**Salinity effect on osmolytes and amino acids in the Antarctic sea-ice diatom Nitzschia lecointei at 4 °C**

Axenic cultures of the Antarctic sea-ice diatom Nitzschia lecointei were grown to exponential phase at 4 °C at a salinity of either 40 or 32, then extracted for polar metabolites. Sea-ice algae face changing brine salinity over the seasons. They protect themselves by accumulating nitrogen- and sulfur-containing compatible solutes such as proline, glycine betaine and dimethylsulfoniopropionate (DMSP).

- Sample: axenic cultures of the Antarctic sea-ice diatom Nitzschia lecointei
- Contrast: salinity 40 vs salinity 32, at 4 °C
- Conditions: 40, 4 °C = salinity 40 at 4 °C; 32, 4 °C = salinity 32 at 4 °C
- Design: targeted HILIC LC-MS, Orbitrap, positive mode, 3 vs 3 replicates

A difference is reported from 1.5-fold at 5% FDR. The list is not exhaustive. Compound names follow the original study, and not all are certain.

Of 6 compounds tested, 2 were higher and none lower in “40, 4 °C” than in “32, 4 °C”.

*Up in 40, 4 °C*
Metabolite,Fold change
Proline,2.6×
Dimethylsulfoniopropionate,1.7×

Proline and DMSP, which rise at the higher salinity, are both compatible solutes. Colder growth also raises the levels of these two compounds, so part of the same pattern appears in cultures grown at -1 °C regardless of salinity.